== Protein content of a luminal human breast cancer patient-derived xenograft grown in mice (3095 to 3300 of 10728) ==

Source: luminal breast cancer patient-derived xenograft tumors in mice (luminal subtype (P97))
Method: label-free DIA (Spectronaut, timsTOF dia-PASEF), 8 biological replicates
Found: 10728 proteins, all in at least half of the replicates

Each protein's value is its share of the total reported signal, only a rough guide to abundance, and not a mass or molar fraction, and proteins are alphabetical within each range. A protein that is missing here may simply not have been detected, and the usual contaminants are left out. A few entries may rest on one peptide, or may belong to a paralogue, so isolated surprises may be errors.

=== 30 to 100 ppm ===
AATF [Q9NY61] from Homo sapiens
ACACA [Q13085] from Homo sapiens
Acot9 [Q9R0X4] from Mus musculus
Adss1 [P28650] from Mus musculus
AGFG1 [P52594] from Homo sapiens
AGO3 [Q9H9G7] from Homo sapiens
Agt [P11859] from Mus musculus
AKR1C1 [Q04828] from Homo sapiens
ARFGEF2 [Q9Y6D5] from Homo sapiens
ARFGEF3 [Q5TH69] from Homo sapiens
ARID1A [O14497] from Homo sapiens
ARL2 [P36404] from Homo sapiens
ARRB1 [P49407] from Homo sapiens
ASPSCR1 [Q9BZE9] from Homo sapiens
ATP6AP2 [O75787] from Homo sapiens
ATXN2 [Q99700] from Homo sapiens
B4GALT1 [P15291] from Homo sapiens
Banf1 [O54962] from Mus musculus
BIRC6 [Q9NR09] from Homo sapiens
C4orf33 [Q8N1A6] from Homo sapiens
C8b [Q8BH35] from Mus musculus
C9 [P06683] from Mus musculus
CASP6 [P55212] from Homo sapiens
CCDC134 [Q9H6E4] from Homo sapiens
CDC42EP1 [Q00587] from Homo sapiens
CDCP1 [Q9H5V8] from Homo sapiens
CDK4 [P11802] from Homo sapiens
CDK5 [Q00535] from Homo sapiens
CDKN2AIP [Q9NXV6] from Homo sapiens
CEPT1 [Q9Y6K0] from Homo sapiens
CHERP [Q8IWX8] from Homo sapiens
CLYBL [Q8N0X4] from Homo sapiens
CNOT9 [Q92600] from Homo sapiens
Col4a2 [P08122] from Mus musculus
COQ9 [O75208] from Homo sapiens
Cpn2 [Q9DBB9] from Mus musculus
CPOX [P36551] from Homo sapiens
Cs [Q9CZU6] from Mus musculus
Cygb [Q9CX80] from Mus musculus
CYP51A1 [Q16850] from Homo sapiens
DCUN1D5 [Q9BTE7] from Homo sapiens
Ddx1 [Q91VR5] from Mus musculus
DIDO1 [Q9BTC0] from Homo sapiens
DMAC1 [Q96GE9] from Homo sapiens
DNAJC1 [Q96KC8] from Homo sapiens
DNAJC7 [Q99615] from Homo sapiens
Eif2s2 [Q99L45] from Mus musculus
EIPR1 [Q53HC9] from Homo sapiens
ENDOG [Q14249] from Homo sapiens
EPS15 [P42566] from Homo sapiens
ERO1A [Q96HE7] from Homo sapiens
ESR1 [P03372] from Homo sapiens
Esyt1 [Q3U7R1] from Mus musculus
FAM227A [F5H4B4] from Homo sapiens
FBXL18 [Q96ME1] from Homo sapiens
FBXO22 [Q8NEZ5] from Homo sapiens
FECH [P22830] from Homo sapiens
FMR1 [Q06787] from Homo sapiens
FUNDC2 [Q9BWH2] from Homo sapiens
GCLC [P48506] from Homo sapiens
Glod4 [Q9CPV4] from Mus musculus
GLYR1 [Q49A26] from Homo sapiens
GOLGA5 [Q8TBA6] from Homo sapiens
Gpx4 [O70325] from Mus musculus
Gpx7 [Q99LJ6] from Mus musculus
H6PD [O95479] from Homo sapiens
HDDC2 [Q7Z4H3] from Homo sapiens
HDHD3 [Q9BSH5] from Homo sapiens
HECTD1 [Q9ULT8] from Homo sapiens
HINT3 [Q9NQE9] from Homo sapiens
Hmgb2 [P30681] from Mus musculus
Hnrnpc [Q9Z204] from Mus musculus
Hook3 [Q8BUK6] from Mus musculus
Hsd17b10 [O08756] from Mus musculus
Hsd17b4 [P51660] from Mus musculus
Hspa13 [Q8BM72] from Mus musculus
HSPG2 [P98160] from Homo sapiens
Iars1 [Q8BU30] from Mus musculus
IFT122 [Q9HBG6] from Homo sapiens
INPPL1 [O15357] from Homo sapiens
IWS1 [Q96ST2] from Homo sapiens
KYNU [Q16719] from Homo sapiens
LGALSL [Q3ZCW2] from Homo sapiens
MAIP1 [Q8WWC4] from Homo sapiens
MARK2 [Q7KZI7] from Homo sapiens
MBD2 [Q9UBB5] from Homo sapiens
MDC1 [Q14676] from Homo sapiens
ME2 [P23368] from Homo sapiens
MECP2 [P51608] from Homo sapiens
Mfap5 [Q9QZJ6] from Mus musculus
MGME1 [Q9BQP7] from Homo sapiens
MGMT [P16455] from Homo sapiens
MOCS2 [O96007] from Homo sapiens
Mpp1 [P70290] from Mus musculus
MRPL14 [Q6P1L8] from Homo sapiens
MRPL17 [Q9NRX2] from Homo sapiens
MRPL43 [Q8N983] from Homo sapiens
MRPS18A [Q9NVS2] from Homo sapiens
MRPS33 [Q9Y291] from Homo sapiens
MTIF2 [P46199] from Homo sapiens
MYADM [Q96S97] from Homo sapiens
NCAPH [Q15003] from Homo sapiens
Necap1 [Q9CR95] from Mus musculus
NELFA [Q9H3P2] from Homo sapiens
NISCH [Q9Y2I1] from Homo sapiens
NOL3 [O60936] from Homo sapiens
NOP9 [Q86U38] from Homo sapiens
Nosip [Q9D6T0] from Mus musculus
NR2F6 [P10588] from Homo sapiens
NRBP1 [Q9UHY1] from Homo sapiens
NRDC [O43847] from Homo sapiens
NT5DC2 [Q9H857] from Homo sapiens
Nudcd3 [Q8R1N4] from Mus musculus
NUP160 [Q12769] from Homo sapiens
NUP58 [Q9BVL2] from Homo sapiens
Osbp [Q3B7Z2] from Mus musculus
Paics [Q9DCL9] from Mus musculus
PARP10 [Q53GL7] from Homo sapiens
Pdlim2 [Q8R1G6] from Mus musculus
PELO [Q9BRX2] from Homo sapiens
PFKFB3 [Q16875] from Homo sapiens
PHF3 [Q92576] from Homo sapiens
PIP4K2A [P48426] from Homo sapiens
PLOD3 [O60568] from Homo sapiens
PML [P29590] from Homo sapiens
Podn [Q7TQ62] from Mus musculus
POLB [P06746] from Homo sapiens
POMP [Q9Y244] from Homo sapiens
PPCDC [Q96CD2] from Homo sapiens
PPIL4 [Q8WUA2] from Homo sapiens
PPP4R1 [Q8TF05] from Homo sapiens
PPP4R3A [Q6IN85] from Homo sapiens
PPP5C [P53041] from Homo sapiens
PPP6R3 [Q5H9R7] from Homo sapiens
PRKCD [Q05655] from Homo sapiens
PRPS2 [P11908] from Homo sapiens
PTER [Q96BW5] from Homo sapiens
Ptges2 [Q8BWM0] from Mus musculus
PYROXD2 [Q8N2H3] from Homo sapiens
RAB34 [Q9BZG1] from Homo sapiens
RABAC1 [Q9UI14] from Homo sapiens
RABGAP1 [Q9Y3P9] from Homo sapiens
RANBP3 [Q9H6Z4] from Homo sapiens
RBBP5 [Q15291] from Homo sapiens
REPS1 [Q96D71] from Homo sapiens
RFC2 [P35250] from Homo sapiens
RNF20 [Q5VTR2] from Homo sapiens
Rpn2 [Q9DBG6] from Mus musculus
RSRC2 [Q7L4I2] from Homo sapiens
S100A1 [P23297] from Homo sapiens
S100A4 [P26447] from Homo sapiens
S100A8 [P05109] from Homo sapiens
SAMD1 [Q6SPF0] from Homo sapiens
SCAMP1 [O15126] from Homo sapiens
SCO2 [O43819] from Homo sapiens
SDF2L1 [Q9HCN8] from Homo sapiens
SEL1L [Q9UBV2] from Homo sapiens
Sf1 [Q64213] from Mus musculus
Shh [Q62226] from Mus musculus
SHOC2 [Q9UQ13] from Homo sapiens
SIN3A [Q96ST3] from Homo sapiens
SLC35A2 [P78381] from Homo sapiens
SMPDL3B [Q92485] from Homo sapiens
SNTB2 [Q13425] from Homo sapiens
SNX4 [O95219] from Homo sapiens
Spta1 [P08032] from Mus musculus
Sptb [P15508] from Mus musculus
STAP2 [Q9UGK3] from Homo sapiens
SUPV3L1 [Q8IYB8] from Homo sapiens
SUSD2 [Q9UGT4] from Homo sapiens
TAP1 [Q03518] from Homo sapiens
Tars1 [Q9D0R2] from Mus musculus
TARS2 [Q9BW92] from Homo sapiens
TBC1D17 [Q9HA65] from Homo sapiens
Tbcb [Q9D1E6] from Mus musculus
TCIRG1 [Q13488] from Homo sapiens
Tcp1 [P11983] from Mus musculus
TGFB1I1 [O43294] from Homo sapiens
THOC7 [Q6I9Y2] from Homo sapiens
TJP1 [Q07157] from Homo sapiens
TLN2 [Q9Y4G6] from Homo sapiens
TNPO2 [O14787] from Homo sapiens
TOX4 [O94842] from Homo sapiens
Tpd52 [Q62393] from Mus musculus
Tpd52l2 [Q9CYZ2] from Mus musculus
TRMT6 [Q9UJA5] from Homo sapiens
TRMT61A [Q96FX7] from Homo sapiens
TTC19 [Q6DKK2] from Homo sapiens
Ttll12 [Q3UDE2] from Mus musculus
TXLNA [P40222] from Homo sapiens
UBQLN1 [Q9UMX0] from Homo sapiens
UBQLN2 [Q9UHD9] from Homo sapiens
Upp1 [P52624] from Mus musculus
Uqcrb [Q9D855] from Mus musculus
Uqcrc1 [Q9CZ13] from Mus musculus
Utp18 [Q5SSI6] from Mus musculus
Vwa1 [Q8R2Z5] from Mus musculus
Wars1 [P32921] from Mus musculus
WASH3P/WASH2P [C4AMC7] from Homo sapiens
WDR18 [Q9BV38] from Homo sapiens
WDR37 [Q9Y2I8] from Homo sapiens
WDR44 [Q5JSH3] from Homo sapiens
WDR46 [O15213] from Homo sapiens
WDR75 [Q8IWA0] from Homo sapiens
ZFYVE19 [Q96K21] from Homo sapiens
ZNF638 [Q14966] from Homo sapiens